spo0A (Stage 0 sporulation protein A) in Bacillus subtilis

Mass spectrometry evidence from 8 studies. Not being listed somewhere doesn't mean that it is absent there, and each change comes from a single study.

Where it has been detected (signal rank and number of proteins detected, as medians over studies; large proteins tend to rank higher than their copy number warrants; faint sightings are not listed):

pellicle biofilm | rank 530 of 2500 (1 study)
cultured cells | rank 750 of 1700 (7 studies, 390 to 1000)

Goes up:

Bacillus subtilis PY79 wild-type cells; 3% ethanol (60 min) vs untreated: 5.1× (n=3)
Bacillus subtilis PY79 cells with clean deletion of rsbRA-rsbS and all other stressosome components; 3% ethanol (60 min) vs untreated, in stressosome deletion strain: 2.6× (n=3)
Bacillus subtilis PY79 cells with stop codons in rsbRA and rsbS and deletion of other stressosome components; 3% ethanol (60 min) vs untreated, in rsbRA/rsbS stop-codon strain: 2× (n=3)
Bacillus subtilis PY79 cells with stop codons in rsbRA and rsbS and deletion of other stressosome components vs Bacillus subtilis PY79 wild-type cells; rsbRA and rsbS stop codons with other stressosome component deletions vs wild type, untreated: 1.6× (n=3)
Bacillus subtilis cultures grown in LB medium at 37 °C; 60 min at 54 °C vs before heat shock, ymcA deletion: 2.2× (n=3)
Bacillus subtilis 168 cells grown in LB; transition phase vs late exponential phase, wild type: 1.7× (n=4)